# PC 16:0_12:0

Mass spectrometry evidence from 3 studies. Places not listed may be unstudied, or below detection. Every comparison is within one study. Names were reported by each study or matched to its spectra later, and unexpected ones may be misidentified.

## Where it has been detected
  blood plasma (Homo sapiens) [1 study]
  bone marrow-derived macrophages (Mus musculus) [1 study]
  white adipose tissue (Myotis lucifugus) [1 study]

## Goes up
  TLR7 ligand (48 h) vs untreated — bone marrow-derived macrophages from male C57BL/6J mice — quantified only in TLR7 (n=4)
  TLR9 ligand (48 h) vs untreated — bone marrow-derived macrophages from male C57BL/6J mice — quantified only in TLR9 (n=4)
  TLR2 ligand (24 h) vs untreated — bone marrow-derived macrophages differentiated in culture from C57BL/6J mice — 2-fold (n=4)
  TLR4 ligand (24 h) vs untreated — bone marrow-derived macrophages differentiated in culture from C57BL/6J mice — 1.6-fold (n=4)
  TLR7 ligand (24 h) vs untreated — bone marrow-derived macrophages differentiated in culture from C57BL/6J mice — 3.2-fold (n=4)
  TLR9 ligand (24 h) vs untreated — bone marrow-derived macrophages differentiated in culture from C57BL/6J mice — 2.7-fold (n=4); this study has 5 more such comparisons
  TLR2 ligand (48 h) vs untreated — bone marrow-derived macrophages from C57BL/6J mice — 2.6-fold (n=4)
  TLR3 ligand (48 h) vs untreated — bone marrow-derived macrophages from C57BL/6J mice — 1.7-fold (n=4)
  TLR4 ligand (48 h) vs untreated — bone marrow-derived macrophages from C57BL/6J mice — 3-fold (n=4)
  TLR7 ligand (48 h) vs untreated — bone marrow-derived macrophages from C57BL/6J mice — 3.1-fold (n=4); this study has 2 more such comparisons
  TLR4 ligand vs untreated — bone marrow-derived macrophages from C57BL/6J mice, wild-type — 2.3-fold (n=4)
  TLR4 ligand plus interferon-gamma vs untreated — bone marrow-derived macrophages from C57BL/6J mice, wild-type — 3-fold (n=4)
  TLR4 ligand vs untreated, in IFNAR knockout cells — bone marrow-derived macrophages from C57BL/6J mice, IFNAR knockout — 2-fold (n=4)
  TLR4 ligand plus interferon-gamma vs untreated, in IFNAR knockout cells — bone marrow-derived macrophages from C57BL/6J mice, IFNAR knockout — 2.3-fold (n=4)